Protein inventory of cultured Methylocystis sp. strain SC2 grown on methane with or without hydrogen (1 to 293 of 1466)

Methylocystis sp. SC2 is a type IIa alphaproteobacterial methanotroph. It oxidizes methane to methanol with particulate methane monooxygenase, then to formaldehyde with a PQQ-dependent methanol dehydrogenase, and it assimilates carbon through the serine cycle. The cultures were grown on methane, some with hydrogen added as an extra energy source, and whole cells from all conditions are pooled here.

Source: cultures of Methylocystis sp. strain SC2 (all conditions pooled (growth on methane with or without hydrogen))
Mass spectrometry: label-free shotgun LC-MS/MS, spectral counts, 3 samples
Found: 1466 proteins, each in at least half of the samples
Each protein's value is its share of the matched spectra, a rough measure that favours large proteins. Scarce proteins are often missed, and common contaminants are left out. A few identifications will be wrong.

| Gene | Protein id | Protein | Amount (%) |
| --- | --- | --- | --- |
| EHO51_16425 | A0A3G8M8T1 | PQQ-dependent dehydrogenase, methanol/ethanol family | 4.2 |
| F7D13_05015 | A0ABX6EKH0 | Methane monooxygenase/ammonia monooxygenase subunit B | 1.8 |
| glnA | A0A3G8M7X7 | Glutamine synthetase | 1 |
| groL | A0A3G8M6C8 | Chaperonin GroEL | 1 |
| tuf | A0A3G8M6A1 | Elongation factor Tu | 1 |
| rpoB | A0ABX6EIZ4 | DNA-directed RNA polymerase subunit beta | 0.91 |
| rpoC | A0A3G8M113 | DNA-directed RNA polymerase subunit beta' | 0.71 |
| F7D13_11765 | A0ABX6EIN5 | Aminotransferase class V-fold PLP-dependent enzyme | 0.7 |
| F7D13_02595 | A0ABX6EDS1 | Methionine adenosyltransferase | 0.67 |
| EHO51_09865 | A0A3G8M744 | HU family DNA-binding protein | 0.65 |
| EHO51_12185 | A0A3G8M6D8 | CoA ester lyase | 0.58 |
| dnaK | A0A3G8M167 | Chaperone protein DnaK | 0.58 |
| EHO51_11720 | A0A3G8M5S1 | Phasin | 0.5 |
| EHO51_12945 | A0A3G8M7I0 | NAD(P) transhydrogenase subunit alpha part 1 | 0.5 |
| atpD | A0A9W6GXF4 | ATP synthase subunit beta | 0.48 |
| pnp | A0A3G8M074 | Polyribonucleotide nucleotidyltransferase | 0.46 |
| fusA | A0A3G8M7C7 | Elongation factor G | 0.45 |
| ahcY | A0A3G8M056 | Adenosylhomocysteinase | 0.42 |
| EHO51_10950 | A0A3G8M5G4 | Uncharacterized protein | 0.42 |
| EHO51_03030 | A0A3G8M3U8 | Beta-ketothiolase | 0.41 |
| EHO51_11335 | A0A3G8M9J6 | DNA-binding protein | 0.41 |
| F7D13_10790 | A0ABX6EMH0 | TonB-dependent receptor | 0.4 |
| glyA | A0A3G8M4P7 | Serine hydroxymethyltransferase | 0.39 |
| EHO51_08140 | A0A3G8M4X7 | Rubrerythrin | 0.38 |
| EHO51_08455 | A0A3G8M5U5 | Cold-shock protein | 0.38 |
| F7D13_10785 | A0ABX6EK03 | Di-heme enzyme | 0.36 |
| fhs | A0ABX6EL56 | Formate--tetrahydrofolate ligase | 0.36 |
| clpB | A0ABX6ENM8 | Chaperone protein ClpB | 0.35 |
| nosZ | A0A9W6GZE9 | Nitrous-oxide reductase | 0.35 |
| EHO51_08960 | A0A3G8M7R9 | Hsp20/alpha crystallin family protein | 0.35 |
| ntrC | A0ABX6EFC9 | DNA-binding transcriptional regulator NtrC | 0.34 |
| F7D13_14795 | A0ABX6EM46 | Apolipoprotein acyltransferase | 0.33 |
| lon | A0ABX6ELR3 | Lon protease | 0.33 |
| EHO51_03760 | A0A3G8M490 | Uncharacterized protein | 0.33 |
| EHO51_08555 | A0A3G8M5B5 | Superoxide dismutase | 0.33 |
| EHO51_00090 | A0A3G8M069 | DUF4214 domain-containing protein | 0.33 |
| fae | A0A3G8M758 | 5,6,7,8-tetrahydromethanopterin hydro-lyase | 0.33 |
| LMG27198_07850 | A0A9W6LT66 | 5,6,7,8-tetrahydromethanopterin hydro-lyase | 0.32 |
| F7D13_14340 | A0ABX6EL85 | 30S ribosomal protein S1 | 0.32 |
| bamA | A0ABX6EGE8 | Outer membrane protein assembly factor BamA | 0.32 |
| EHO51_01455 | A0A3G8M0L5 | Formate dehydrogenase subunit alpha | 0.31 |
| groL1 | A0A9W6LQP1 | Chaperonin GroEL | 0.31 |
| EHO51_04855 | A0A3G8M2E7 | Peroxiredoxin | 0.31 |
| F7D13_15630 | A0ABX6EN91 | Peptidyl-prolyl cis-trans isomerase | 0.3 |
| rpoA | A0ABX6EL25 | DNA-directed RNA polymerase subunit alpha | 0.3 |
| sucD | A0ABX6EIT5 | Succinate--CoA ligase | 0.29 |
| ftsH | A0ABX6EL34 | ATP-dependent zinc metalloprotease FtsH | 0.29 |
| LMG27198_46110 | A0A9W6LUL7 | Methanol dehydrogenase [cytochrome c] subunit 2 | 0.29 |
| rplL | A0A3G8M2Y0 | Large ribosomal subunit protein bL12 | 0.28 |
| gltB | A0ABX6ELV5 | Glutamate synthase large subunit | 0.27 |
| rpsB | A0A3G8M3G0 | Small ribosomal subunit protein uS2 | 0.27 |
| EHO51_01450 | A0A3G8M303 | NADH-quinone oxidoreductase subunit NuoF | 0.27 |
| EHO51_07570 | A0A3G8M712 | Citrate synthase | 0.27 |
| LMG27198_06180 | A0A9W6GU36 | Methane monooxygenase/ammonia monooxygenase subunit B | 0.26 |
| F7D13_15345 | A0ABX6EKJ9 | Copper resistance protein CopC | 0.26 |
| EHO51_02970 | A0A3G8M1I0 | Elongation factor G | 0.25 |
| F7D13_15355 | A0ABX6EN09 | Copper chaperone PCu(A)C | 0.25 |
| F7D13_15210 | A0ABX6EKK5 | Parvulin-like PPIase | 0.25 |
| EHO51_08305 | A0A3G8M5R7 | Peptidyl-prolyl cis-trans isomerase | 0.25 |
| sucC_2 | A0A9W6GXD5 | Succinate--CoA ligase | 0.25 |
| EHO51_08315 | A0A3G8M4T8 | LysM peptidoglycan-binding domain-containing protein | 0.25 |
| F7D13_06815 | A0ABX6EH90 | Fructose-1,6-bisphosphate aldolase | 0.25 |
| EHO51_15195 | A0A3G8M9T5 | DUF937 domain-containing protein | 0.24 |
| F7D13_03330 | A0ABX6EE67 | propionyl-CoA carboxylase | 0.24 |
| acnA | A0A3G8M8R7 | Aconitate hydratase | 0.24 |
| cysK | A0A3G8M5J6 | cysteine synthase | 0.24 |
| rpsD | A0ABX6EM58 | Small ribosomal subunit protein uS4 | 0.24 |
| F7D13_09825 | A0ABX6EHZ8 | Acyl CoA:acetate/3-ketoacid CoA transferase | 0.24 |
| sucC | A0ABX6EHY9 | Succinate--CoA ligase | 0.24 |
| tig | A0A3G8M2I2 | Trigger factor | 0.24 |
| EHO51_14725 | A0A3G8M9G5 | DNA starvation/stationary phase protection protein | 0.23 |
| glnK_1 | A0A9W6LRZ1 | Nitrogen regulatory protein P-II | 0.23 |
| EHO51_10640 | A0A3G8M6E0 | 3-hydroxyacyl-CoA dehydrogenase | 0.23 |
| phbB | A0A3G8M1I9 | Acetoacetyl-CoA reductase | 0.23 |
| EHO51_06875 | A0A3G8M434 | Cold shock domain-containing protein | 0.22 |
| F7D13_14785 | A0ABX6EMC8 | Outer membrane beta-barrel protein | 0.22 |
| F7D13_00850 | A0ABX6EDA6 | TetR family transcriptional regulator | 0.22 |
| EHO51_06970 | A0A3G8M554 | Phasin family protein | 0.22 |
| alaS | A0A3G8M7W0 | Alanine--tRNA ligase | 0.22 |
| EHO51_12050 | A0A3G8M9L3 | Pyruvate, phosphate dikinase | 0.21 |
| EHO51_10955 | A0A3G8M6J7 | M3 family oligoendopeptidase | 0.21 |
| nusA | A0ABX6EI30 | Transcription termination/antitermination protein NusA | 0.21 |
| LMG27198_46080 | A0A9W6LUK1 | Methanol dehydrogenase | 0.21 |
| F7D13_10495 | A0ABX6EKJ8 | NirA family protein | 0.21 |
| F7D13_09245 | A0ABX6EHE6 | Electron transfer flavoprotein subunit alpha/FixB family protein | 0.21 |
| F7D13_00035 | A0ABX6EDG2 | SH3 domain-containing protein | 0.21 |
| F7D13_10780 | A0ABX6EIG4 | Metallo-mystery pair system four-Cys motif protein | 0.2 |
| EHO51_00935 | A0A3G8M0J4 | Aldehyde dehydrogenase | 0.2 |
| EHO51_02000 | A0A3G8M3M1 | P-type Cu(2+) transporter | 0.2 |
| F7D13_10705 | A0ABX6EJY8 | Cytochrome c domain-containing protein | 0.2 |
| EHO51_17480 | A0A3G8MAN2 | Uptake hydrogenase large subunit | 0.2 |
| LMG27198_36260 | A0A9W6GX41 | Serine--glyoxylate aminotransferase | 0.2 |
| secA | A0A3G8M881 | Protein translocase subunit SecA | 0.2 |
| rne | A0A3G8M574 | Ribonuclease E | 0.2 |
| F7D13_09250 | A0ABX6EHG5 | Electron transfer flavoprotein subunit beta | 0.19 |
| F7D13_08570 | A0ABX6EJF9 | S41 family peptidase | 0.19 |
| F7D13_11280 | A0ABX6EIG6 | Response regulator transcription factor | 0.19 |
| nuoD | A0ABX6EFX7 | NADH-quinone oxidoreductase subunit D | 0.19 |
| trxA_1 | A0A9W6GRQ8 | Thioredoxin | 0.19 |
| F7D13_11005 | A0ABX6EJ95 | Energy transducer TonB | 0.19 |
| hppA | A0ABX6EN50 | K(+)-insensitive pyrophosphate-energized proton pump | 0.19 |
| rho | A0A3G8M792 | Transcription termination factor Rho | 0.19 |
| gap | A0A3G8M9H6 | Glyceraldehyde-3-phosphate dehydrogenase | 0.18 |
| EHO51_04960 | A0A3G8M4A7 | DUF1269 domain-containing protein | 0.18 |
| EHO51_14775 | A0A3G8M9H3 | Uncharacterized protein | 0.18 |
| EHO51_13510 | A0A3G8M7D6 | Nitrate transporter | 0.18 |
| F7D13_10475 | A0ABX6EIE3 | Alpha-amylase | 0.18 |
| glmM | A0ABX6EL20 | Phosphoglucosamine mutase | 0.18 |
| EHO51_14265 | A0A3G8MAF1 | Carbonic anhydrase | 0.18 |
| F7D13_11040 | A0ABX6EM50 | TonB-dependent receptor | 0.18 |
| F7D13_07160 | A0ABX6ELE4 | Methanethiol oxidase | 0.17 |
| pqqC | A0A3G8M5G1 | Pyrroloquinoline-quinone synthase | 0.17 |
| F7D13_11020 | A0ABX6EIC1 | Biopolymer transporter ExbD | 0.17 |
| pyk | A0A3G8M4A2 | Pyruvate kinase | 0.17 |
| F7D13_16285 | A0ABX6EMB4 | DUF2267 domain-containing protein | 0.17 |
| EHO51_04610 | A0A3G8M4N0 | ABC transporter substrate-binding protein | 0.17 |
| ilvC | A0A3G8MA55 | Ketol-acid reductoisomerase (NADP(+)) | 0.17 |
| F7D13_05980 | A0ABX6EI33 | Circularly permuted type 2 ATP-grasp protein | 0.17 |
| F7D13_13975 | A0ABX6ELZ7 | Penicillin-binding protein 1A | 0.17 |
| EHO51_13670 | A0A3G8M9Y1 | Invasion associated locus B family protein | 0.17 |
| EHO51_09250 | A0A3G8M707 | Electron transfer flavoprotein-ubiquinone oxidoreductase | 0.17 |
| gmd | A0A3G8M7U0 | GDP-mannose 4,6-dehydratase | 0.17 |
| pepA | A0A3G8M3Y3 | Probable cytosol aminopeptidase | 0.17 |
| EHO51_10290 | A0A3G8M7D0 | Transglutaminase family protein | 0.16 |
| EHO51_14845 | A0A3G8M815 | Helicase | 0.16 |
| EHO51_01055 | A0A3G8M1A0 | TonB-dependent receptor | 0.16 |
| F7D13_08615 | A0ABX6EIX3 | Beta sliding clamp | 0.16 |
| rplC | A0A3G8M6I9 | Large ribosomal subunit protein uL3 | 0.16 |
| groES_1 | A0A9W6GRV5 | Co-chaperonin GroES | 0.16 |
| F7D13_08095 | A0ABX6EGT6 | MoxR family ATPase | 0.16 |
| F7D13_08885 | A0ABX6EJL8 | CoA ester lyase | 0.16 |
| gatB | A0ABX6EMG2 | Aspartyl/glutamyl-tRNA(Asn/Gln) amidotransferase subunit B | 0.16 |
| F7D13_04555 | A0ABX6EHL8 | Parvulin-like PPIase | 0.16 |
| EHO51_14655 | A0A3G8M7J1 | Heme biosynthesis protein HemY | 0.16 |
| frr | A0A3G8M1L0 | Ribosome-recycling factor | 0.16 |
| EHO51_06325 | A0A3G8M4W6 | PRC-barrel domain containing protein | 0.16 |
| F7D13_10500 | A0ABX6EI14 | Sulfite reductase subunit alpha | 0.16 |
| guaB | A0A3G8M4B4 | Inosine-5'-monophosphate dehydrogenase | 0.16 |
| rpsC | A0A3G8M865 | Small ribosomal subunit protein uS3 | 0.16 |
| EHO51_07350 | A0A3G8M6X2 | Glycosyl transferase family 36 | 0.15 |
| EHO51_05065 | A0A3G8M3C4 | Phosphomannomutase/phosphoglucomutase | 0.15 |
| infB | A0A3G8M8W5 | Translation initiation factor IF-2 | 0.15 |
| EHO51_13985 | A0A3G8M7K7 | LemA family protein | 0.15 |
| F7D13_16160 | A0ABX6EM27 | Probable periplasmic serine endoprotease DegP-like | 0.15 |
| rpoD | A0A3G8M2C2 | RNA polymerase sigma factor RpoD | 0.15 |
| EHO51_05155 | A0A3G8M4Z1 | Glucan biosynthesis protein D | 0.15 |
| EHO51_10630 | A0A3G8M7I9 | 3-methylmercaptopropionyl-CoA dehydrogenase | 0.15 |
| rpsE | A0A3G8M7A5 | Small ribosomal subunit protein uS5 | 0.15 |
| EHO51_13195 | A0A3G8MAR3 | TonB-dependent receptor | 0.15 |
| EHO51_02780 | A0A3G8MCE2 | Bifunctional O-acetylhomoserine aminocarboxypropyltransferase/cysteine synthase | 0.14 |
| clpX | A0A3G8M7D3 | ATP-dependent Clp protease ATP-binding subunit ClpX | 0.14 |
| hflC | A0A3G8M4I2 | Protein HflC | 0.14 |
| topA | A0A3G8M1L3 | DNA topoisomerase 1 | 0.14 |
| F7D13_02950 | A0ABX6EI06 | DsbA family protein | 0.14 |
| EHO51_08990 | A0A3G8M5J2 | Formylmethanofuran dehydrogenase | 0.14 |
| F7D13_11045 | A0ABX6EJF4 | NAD(P) transhydrogenase subunit beta | 0.14 |
| mch | A0A3G8M7J7 | Methenyltetrahydromethanopterin cyclohydrolase | 0.14 |
| EHO51_15530 | A0A3G8M9W1 | Acyl-CoA dehydrogenase | 0.14 |
| ppc | A0ABX6EIP3 | Phosphoenolpyruvate carboxylase | 0.14 |
| EHO51_08570 | A0A3G8M4Z8 | Aminotransferase | 0.14 |
| F7D13_02530 | A0ABX6EDQ9 | Isocitrate dehydrogenase | 0.14 |
| htpG | A0ABX6EJZ7 | Chaperone protein HtpG | 0.14 |
| EHO51_11150 | A0A3G8M813 | Dihydrolipoamide acetyltransferase component of pyruvate dehydrogenase complex | 0.14 |
| EHO51_17780 | A0A3G8M8U9 | Uncharacterized protein | 0.14 |
| F7D13_14025 | A0ABX6EM98 | Acyl-CoA carboxylase subunit beta | 0.14 |
| F7D13_08065 | A0ABX6EGT5 | SRPBCC family protein | 0.14 |
| leuC | A0A3G8M3T5 | 3-isopropylmalate dehydratase large subunit | 0.14 |
| gyrA | A0ABX6ED46 | DNA gyrase subunit A | 0.14 |
| EHO51_10470 | A0A3G8M6B5 | Uncharacterized protein | 0.13 |
| argS | A0A3G8M647 | Arginine--tRNA ligase | 0.13 |
| bfr | A0A3G8M880 | Bacterioferritin | 0.13 |
| F7D13_11135 | A0ABX6EIQ5 | Enoyl-CoA hydratase | 0.13 |
| EHO51_08955 | A0A3G8M544 | Ubiquinone biosynthesis protein UbiH | 0.13 |
| rplJ | A0A3G8M165 | Large ribosomal subunit protein uL10 | 0.13 |
| secB | A0ABX6EHH8 | Protein-export protein SecB | 0.13 |
| ettA | A0A3G8M7Q9 | Energy-dependent translational throttle protein EttA | 0.13 |
| argB | A0A3G8M0Z5 | Acetylglutamate kinase | 0.13 |
| rplE | A0A3G8M683 | Large ribosomal subunit protein uL5 | 0.13 |
| F7D13_11770 | A0ABX6EJZ0 | D-2-hydroxyacid dehydrogenase | 0.13 |
| EHO51_04625 | A0A3G8M334 | Ammonium transporter | 0.13 |
| EHO51_14955 | A0A3G8M7Q0 | FHA domain-containing protein | 0.13 |
| F7D13_12575 | A0ABX6EL27 | Methylenetetrahydromethanopterin dehydrogenase | 0.13 |
| EHO51_14925 | A0A3G8M9V5 | Class I SAM-dependent methyltransferase | 0.13 |
| EHO51_06895 | A0A3G8M5V5 | Sigma-54-dependent Fis family transcriptional regulator | 0.13 |
| EHO51_04370 | A0A3G8M230 | Linear amide C-N hydrolase | 0.13 |
| EHO51_14185 | A0A3G8M715 | Cytochrome c | 0.13 |
| EHO51_05045 | A0A3G8M2K7 | Tim44-like domain-containing protein | 0.13 |
| ffh | A0A3G8M9T3 | Signal recognition particle protein | 0.13 |
| EHO51_02725 | A0A3G8M1D5 | GSCFA domain-containing protein | 0.13 |
| rplB | A0A9W6GWY5 | Large ribosomal subunit protein uL2 | 0.13 |
| dapA | A0A3G8M6E5 | 4-hydroxy-tetrahydrodipicolinate synthase | 0.13 |
| EHO51_01445 | A0A3G8M0S5 | Formate dehydrogenase subunit gamma | 0.13 |
| F7D13_09240 | A0ABX6EIE6 | 3-hydroxybutyryl-CoA dehydrogenase | 0.13 |
| EHO51_07020 | A0A3G8M4D1 | DUF47 domain-containing protein | 0.12 |
| hcp | A0A3G8M4L7 | Hydroxylamine reductase | 0.12 |
| F7D13_03225 | A0ABX6EER9 | Succinate dehydrogenase flavoprotein subunit | 0.12 |
| pfp | A0A3G8M4W1 | Pyrophosphate--fructose 6-phosphate 1-phosphotransferase | 0.12 |
| F7D13_06580 | A0ABX6EGB6 | Chitooligosaccharide deacetylase | 0.12 |
| EHO51_08170 | A0A3G8M6F0 | Endonuclease/exonuclease/phosphatase family protein | 0.12 |
| F7D13_15915 | A0ABX6EQ71 | Four-helix bundle copper-binding protein | 0.12 |
| carB | A0A3G8M6W3 | Carbamoyl phosphate synthase large chain | 0.12 |
| F7D13_02855 | A0ABX6EDX8 | Tetratricopeptide repeat protein | 0.12 |
| glmS | A0ABX6EL91 | Glutamine--fructose-6-phosphate aminotransferase [isomerizing] | 0.12 |
| EHO51_06320 | A0A3G8M3Z4 | MaoC family dehydratase | 0.12 |
| clpP | A0ABX6EFE0 | ATP-dependent Clp protease proteolytic subunit | 0.12 |
| clpA | A0ABX6EH39 | ATP-dependent Clp protease ATP-binding subunit ClpA | 0.12 |
| hflK | A0A3G8M9F3 | Protein HflK | 0.12 |
| acs | A0A3G8M766 | Acetyl-coenzyme A synthetase | 0.12 |
| EHO51_08360 | A0A3G8M486 | Glutamate synthase subunit beta | 0.12 |
| F7D13_10070 | A0ABX6EIU0 | Universal stress protein | 0.12 |
| ilvD | A0A3G8M386 | Dihydroxy-acid dehydratase | 0.12 |
| rplF | A0A3G8M6K3 | Large ribosomal subunit protein uL6 | 0.12 |
| EHO51_08620 | A0A3G8M506 | Cytochrome-c peroxidase | 0.12 |
| fumC | A0A3G8M7D9 | Fumarate hydratase class II | 0.12 |
| F7D13_11025 | A0ABX6EIL8 | Flagellar motor protein MotA | 0.12 |
| metH | A0ABX6EIT0 | Methionine synthase | 0.12 |
| hslU | A0A3G8M7A4 | ATP-dependent protease ATPase subunit HslU | 0.12 |
| rpsH | A0A3G8M6X4 | Small ribosomal subunit protein uS8 | 0.11 |
| argJ | A0A3G8M1X4 | Arginine biosynthesis bifunctional protein ArgJ | 0.11 |
| F7D13_05225 | A0ABX6ENP2 | Tetratricopeptide repeat protein | 0.11 |
| rplO | A0ABX6EJG5 | Large ribosomal subunit protein uL15 | 0.11 |
| F7D13_12925 | A0ABX6EKK2 | ABC transporter permease | 0.11 |
| nuoF | A0ABX6EIA7 | NADH-quinone oxidoreductase subunit F | 0.11 |
| EHO51_15045 | A0A3G8M7I3 | Cytochrome C peroxidase | 0.11 |
| argG | A0ABX6EJS6 | Argininosuccinate synthase | 0.11 |
| EHO51_08625 | A0A3G8M7K4 | Cytochrome-c peroxidase | 0.11 |
| EHO51_00555 | A0A3G8M145 | NADH-quinone oxidoreductase | 0.11 |
| F7D13_04430 | A0ABX6EET3 | DUF1428 domain-containing protein | 0.11 |
| rpsM | A0A3G8M672 | Small ribosomal subunit protein uS13 | 0.11 |
| tsf | A0A3G8M1N5 | Elongation factor Ts | 0.11 |
| EHO51_02125 | A0A3G8M3B7 | Lytic murein transglycosylase | 0.11 |
| greA | A0ABX6ECS4 | Transcription elongation factor GreA | 0.11 |
| atpC | A0ABX6EJM9 | ATP synthase epsilon chain | 0.11 |
| mbnB | A0A3G8M7M8 | Methanobactin biosynthesis cassette protein MbnB | 0.11 |
| yidC | A0ABX6EF81 | Membrane protein insertase YidC | 0.11 |
| F7D13_11650 | A0ABX6EIY4 | Phospho-2-dehydro-3-deoxyheptonate aldolase | 0.11 |
| mltG | A0A3G8M9G3 | Endolytic murein transglycosylase | 0.11 |
| pepN | A0ABX6EIG8 | Aminopeptidase N | 0.11 |
| EHO51_04580 | A0A3G8M294 | ABC transporter ATP-binding protein | 0.11 |
| EHO51_13515 | A0A3G8MCT7 | ANTAR domain-containing protein | 0.11 |
| EHO51_08630 | A0A3G8M474 | Serine/threonine protein phosphatase | 0.11 |
| EHO51_13190 | A0A3G8MA02 | ABC transporter substrate-binding protein | 0.11 |
| EHO51_13895 | A0A3G8M754 | META domain-containing protein | 0.11 |
| EHO51_13480 | A0A3G8M6Z1 | Bifunctional protein-serine/threonine kinase/phosphatase | 0.11 |
| F7D13_01605 | A0ABX6EEA7 | Enoyl-CoA hydratase | 0.11 |
| rplI | A0A3G8M333 | Large ribosomal subunit protein bL9 | 0.11 |
| EHO51_13560 | A0A3G8M6Q5 | Complex I NDUFA9 subunit family protein | 0.11 |
| ilvE | A0A3G8M6S6 | Branched-chain-amino-acid aminotransferase | 0.11 |
| secD | A0A3G8M2S0 | Protein translocase subunit SecD | 0.11 |
| F7D13_09410 | A0ABX6EHJ4 | Outer membrane beta-barrel protein | 0.11 |
| rpsG | A0A3G8M872 | Small ribosomal subunit protein uS7 | 0.1 |
| EHO51_13860 | A0A3G8M7Y8 | 3-oxoacyl-[acyl-carrier-protein] synthase 1 | 0.1 |
| EHO51_06450 | A0A3G8M6G8 | Pyruvate dehydrogenase E1 component subunit beta | 0.1 |
| EHO51_01070 | A0A3G8M366 | YcaO domain-containing protein | 0.1 |
| trpE | A0A3G8M4E3 | Anthranilate synthase component 1 | 0.1 |
| mdh | A0A3G8M0I0 | Malate dehydrogenase | 0.1 |
| F7D13_05780 | A0ABX6EHZ2 | Uncharacterized protein | 0.1 |
| EHO51_13680 | A0A3G8M9B3 | Paraslipin | 0.1 |
| EHO51_13105 | A0A3G8M8R4 | PQQ-dependent dehydrogenase, methanol/ethanol family | 0.1 |
| F7D13_09130 | A0ABX6EJI9 | MucR family transcriptional regulator | 0.1 |
| F7D13_00015 | A0ABX6ECQ0 | TolC family outer membrane protein | 0.1 |
| EHO51_15290 | A0A3G8MA07 | 2-oxoglutarate dehydrogenase E1 component | 0.1 |
| EHO51_17345 | A0A3G8MA11 | MucR family transcriptional regulator | 0.1 |
| nuoC | A0ABX6EH09 | NADH-quinone oxidoreductase subunit C | 0.099 |
| phaR | A0A3G8M1D0 | Polyhydroxyalkanoate synthesis repressor PhaR | 0.099 |
| EHO51_07245 | A0A3G8MBG5 | Cytochrome c1 | 0.099 |
| F7D13_03865 | A0ABX6EEJ4 | LemA family protein | 0.098 |
| minD | A0A3G8M882 | Septum site-determining protein MinD | 0.098 |
| gatA | A0A3G8M489 | Glutamyl-tRNA(Gln) amidotransferase subunit A | 0.098 |
| accA | A0A3G8M1J1 | Acetyl-coenzyme A carboxylase carboxyl transferase subunit alpha | 0.098 |
| EHO51_06720 | A0A3G8M394 | MoxR family ATPase | 0.098 |
| ssb | A0A3G8M1L5 | Single-stranded DNA-binding protein | 0.098 |
| rpsF | A0A3G8M8W6 | Small ribosomal subunit protein bS6 | 0.098 |
| murC | A0ABX6EK46 | UDP-N-acetylmuramate--L-alanine ligase | 0.097 |
| EHO51_01100 | A0A3G8MA87 | Bacteriophage N4 adsorption protein A | 0.097 |
| F7D13_08500 | A0ABX6EI64 | Protein meaA | 0.096 |
| hisD | A0A3G8M7Q6 | Histidinol dehydrogenase | 0.096 |
| F7D13_11055 | A0ABX6EIP5 | proton-translocating NAD(P)(+) transhydrogenase | 0.096 |
| lptD | A0ABX6EG30 | LPS-assembly protein LptD | 0.096 |
| EHO51_11575 | A0A3G8M620 | Alpha-2-macroglobulin | 0.096 |
| ppk | A0ABX6EDZ2 | Polyphosphate kinase | 0.095 |
| EHO51_19140 | A0A3G8MBG9 | Formylmethanofuran dehydrogenase subunit A | 0.095 |
| EHO51_11110 | A0A3G8M7S6 | DUF4331 domain-containing protein | 0.095 |
| fabI | A0A3G8M8Y2 | Enoyl-[acyl-carrier-protein] reductase | 0.095 |
| leuS | A0A3G8M1A8 | Leucine--tRNA ligase | 0.095 |
| acpP | A0A3G8M9P0 | Acyl carrier protein | 0.095 |
| hdeA | A0A3G8MA77 | Probable acid stress chaperone HdeA | 0.095 |
| EHO51_11100 | A0A3G8M805 | DUF4437 domain-containing protein | 0.094 |
| ileS | A0A3G8M7B3 | Isoleucine--tRNA ligase | 0.094 |
| gyrB | A0A3G8M2R1 | DNA gyrase subunit B | 0.094 |
| EHO51_09525 | A0A3G8M6Y4 | Glucans biosynthesis protein | 0.094 |
| EHO51_02100 | A0A3G8M3X5 | Hopanoid biosynthesis-associated RND transporter HpnN | 0.094 |
| EHO51_11045 | A0A3G8M7Z7 | Methyltransferase domain-containing protein | 0.093 |

The most abundant proteins are the PQQ-dependent methanol dehydrogenase and a subunit of the methane monooxygenase, followed by glutamine synthetase, the chaperonin GroEL and elongation factor Tu; C1-pathway enzymes such as the tetrahydromethanopterin hydro-lyase Fae, formate dehydrogenase, formate–tetrahydrofolate ligase and serine hydroxymethyltransferase rank somewhat lower. Phasin, which coats polyhydroxybutyrate granules, and nitrous-oxide reductase also rank high. Values are each protein's share of the total spectral counts, not absolute amounts. Proteins were matched against reference proteomes of related Methylocystis strains, so some locus tags and names come from those genomes rather than SC2 itself.